**Os01g0382400, Os01g0382400 protein, Oryza sativa**

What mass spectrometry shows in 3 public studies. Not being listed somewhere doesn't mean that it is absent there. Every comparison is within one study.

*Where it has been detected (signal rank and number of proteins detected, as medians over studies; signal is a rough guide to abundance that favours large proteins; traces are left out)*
- shoot  no. 310 of 4300 (1 study)
- shoot (Oryza sativa with Rhizoctonia solani)  no. 340 of 4300 (1 study)
- seedling  no. 410 of 4200 (1 study)
- leaf (Oryza sativa with Schizotetranychus oryzae)  no. 280 of 510 (1 study)

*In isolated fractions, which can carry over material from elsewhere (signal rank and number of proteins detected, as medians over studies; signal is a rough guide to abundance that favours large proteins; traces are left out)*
- shoot, extracellular vesicles  no. 83 of 3900 (1 study)
- shoot, extracellular vesicles (Oryza sativa with Rhizoctonia solani)  no. 120 of 3300 (1 study)

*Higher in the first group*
- Schizotetranychus oryzae infestation vs control, in leaves of greenhouse-grown Oryza sativa cv. Nipponbare plants: 3.9-fold (n=3)